**HSPB1-associated protein 1 (HSPBAP1) in Homo sapiens**

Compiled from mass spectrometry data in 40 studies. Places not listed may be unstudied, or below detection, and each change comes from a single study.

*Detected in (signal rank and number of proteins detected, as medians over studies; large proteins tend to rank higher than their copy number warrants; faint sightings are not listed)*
• blastocyst  no. 2400 of 5800 (1 study)
• germinal vesicle oocytes  no. 2600 of 6000 (1 study)
• 2-cell embryo  no. 2600 of 6100 (1 study)
• SK-MEL-28 cells  no. 3800 of 11000 (1 study)
• HT-1080 cells  no. 4100 of 8900 (1 study)
• iPSC-derived microglia  no. 3600 of 6700 (2 studies, 3200 to 4000)
• HEK293 cells  no. 4700 of 9500 (2 studies, 4100 to 5200)
• T-ALL cells  no. 4200 of 7500 (1 study)
• iPSC-derived dopaminergic neurons  no. 4800 of 8800 (1 study)
• SEM cells  no. 4800 of 8100 (1 study)
• Jurkat cells  no. 4500 of 7200 (2 studies)
• melanoma cells  no. 4600 of 7400 (1 study)
• HFFF-TERT fibroblasts (Homo sapiens with Human betaherpesvirus 5)  no. 4700 of 7800 (1 study)
• HCT116 cells  no. 5700 of 11000 (1 study)
• JJN-3 cells  no. 5000 of 8400 (1 study)
• K029A cells  no. 4500 of 6600 (1 study)
• HepG2 cells  no. 5200 of 7800 (1 study)
• HMy2.C1R cells  no. 5100 of 7700 (1 study)
• SH-SY5Y cells  no. 5800 of 9500 (2 studies, 4900 to 6600)
• HEK293T cells  no. 5400 of 8100 (1 study)
• NALM-6 cells  no. 5400 of 8100 (1 study)
• LS1034 cells  no. 5400 of 7900 (1 study)
• induced pluripotent stem cells  no. 5900 of 9600 (3 studies, 5100 to 6700)
• A549 cells  no. 5700 of 8600 (2 studies, 5500 to 5900)
• NCI-H929 cells  no. 5700 of 8500 (1 study)
• HaCaT cells  no. 5800 of 8400 (1 study)
• LS180 cells  no. 6600 of 11000 (1 study)
• 1321N1 cells  no. 7000 of 11000 (1 study)
• MDA-MB-468 cells  no. 7100 of 11000 (1 study)

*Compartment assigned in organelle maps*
• cytosol, including cytoskeleton  NCI-H322 cells, U251 cells
• cytosol  HEK293 cells

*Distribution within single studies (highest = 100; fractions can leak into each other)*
• HCC1569 cells 100, HCC70 cells 62, BT-549 cells 46, HCC1187 cells 41, down to SK-BR-3 cells 18
• BT-20 cells 100, SUM149PT cells 71, HCC1143 cells 67, HCC38 cells 56, down to HCC1419 cells 31
• HCC2157 cells 100, MDA-MB-468 cells 69, HCC1599 cells 62, BT-549 cells 60, down to SUM185PE cells 33
• RPMI-8402 cells 100, MN-60 cells 98, MOLT-14 cells 94, MHH-CALL-3 cells 84, down to MOLT-16 cells 20

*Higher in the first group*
• embryoid body differentiation vs undifferentiated stem cells — embryoid bodies differentiated from human HS980 embryonic stem cells vs human HS980 embryonic stem cells — 1.6x (n=3)
• invasive carcinoma vs FOXJ1-negative epithelium — laser-microdissected epithelial cells from human fallopian tube lesions and high-grade serous carcinoma — 1.8x (n=6)
• chronic heat stress 39 °C for 4 days vs 37 °C, Hsp90β knockout — human HEK293T cells — 1.6x (n=3)
• iPSC 201B7 vs parental dermal fibroblasts — human induced pluripotent stem cells 201B7 vs human dermal fibroblasts HDF1388 in culture — 1.6x (n=3)

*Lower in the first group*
• 22Rv1 prostate cancer cells vs benign RWPE-1 cells, both in MEM — human 22Rv1 prostate cancer cells vs human RWPE-1 benign prostate epithelial cells — 3.8x (n=3)
• EBV infection (4 days) vs uninfected — primary B cells isolated from human peripheral blood and cultured — 2x (n=3)
• EBV infection (7 days) vs uninfected — primary B cells isolated from human peripheral blood and cultured — 2.2x (n=3)
• EBV infection (14 days) vs uninfected — primary B cells isolated from human peripheral blood and cultured — 2.4x (n=3)
• EBV infection (28 days) vs uninfected — primary B cells isolated from human peripheral blood and cultured — 2.7x (n=3)
• triple-negative breast tumor vs matched adjacent non-tumor tissue — surgically resected breast tissue from patients with triple-negative breast cancer — 1.9x (n=9)
• DMAG-17 (3 days) vs untreated — proliferative early-passage human IMR90 lung fibroblasts — 1.5x (n=3)
• day 10 vs day 0 of neuronal differentiation — H9 human embryonic stem cells differentiating into induced neurons by NGN2 induction — 1.5x (n=2)
• day 12 vs day 0 of neuronal differentiation — H9 human embryonic stem cells differentiating into induced neurons by NGN2 induction — 1.5x (n=2)
• day 7 of neuronal differentiation vs undifferentiated iPSCs — human KOLF2.1J iPSCs differentiated into neurons in culture — 2.5x (n=5)
• day 14 of neuronal differentiation vs undifferentiated iPSCs — human KOLF2.1J iPSCs differentiated into neurons in culture — quantified only in day 0 (n=5)
• day 21 of neuronal differentiation vs undifferentiated iPSCs — human KOLF2.1J iPSCs differentiated into neurons in culture — quantified only in day 0 (n=5)
• day 11 of differentiation vs day 0 iPSCs — human Ff-I01 iPSCs differentiated into hepatocyte-like cells in 2D culture — 1.9x (n=3)
• chronic BRAF-inhibitor resistant vs parental, both DMSO-treated — human K029A melanoma cells — 1.4x (n=3)
• LNCaP prostate cancer cells vs benign RWPE-1 cells, both in MEM — human LNCaP prostate cancer cells vs human RWPE-1 benign prostate epithelial cells — 2x (n=3)
• PC3 prostate cancer cells vs benign RWPE-1 cells, both in MEM — human PC3 prostate cancer cells vs human RWPE-1 benign prostate epithelial cells — 3.1x (n=3)

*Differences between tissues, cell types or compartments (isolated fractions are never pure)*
• nucleus vs cytosol, resting cells — Homo sapiens CD4+ T cells — 2.6x lower (n=3)
• membrane/organelle fraction vs cytosol, resting cells — Homo sapiens CD4+ T cells — 1.4x lower (n=3)